CHLRE_08g368450v5, Ribophorin II in Chlamydomonas reinhardtii

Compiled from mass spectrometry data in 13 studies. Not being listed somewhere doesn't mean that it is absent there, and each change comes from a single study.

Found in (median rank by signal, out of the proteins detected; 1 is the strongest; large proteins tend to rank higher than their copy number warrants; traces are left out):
- cultured cells — no. 1100 of 2700 (13 studies, middle half 1100 to 1400)

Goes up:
- high light for 24 h vs normal light [Chlamydomonas reinhardtii cells grown photoautotrophically in TP medium (strains CC-124, CC-125 and CC-4375 IFT46::YFP)]: 2.3-fold (n=12)

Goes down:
- very low CO2 (24 h) vs high CO2, in wild type [Chlamydomonas reinhardtii CC-4349 cells grown photoautotrophically]: 1.5-fold (n=6)